Title: Os02g0259600 (Os02g0259600 protein) in Oryza sativa

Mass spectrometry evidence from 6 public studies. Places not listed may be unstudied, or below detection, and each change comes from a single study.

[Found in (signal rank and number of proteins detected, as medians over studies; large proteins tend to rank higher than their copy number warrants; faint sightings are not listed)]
- leaf [rank 920 of 6800 (4 studies, 420 to 2400)]
- seedling [rank 1100 of 4200 (1 study)]
- shoot [rank 2100 of 4300 (1 study)]
- shoot (Oryza sativa with Rhizoctonia solani) [rank 2200 of 4300 (1 study)]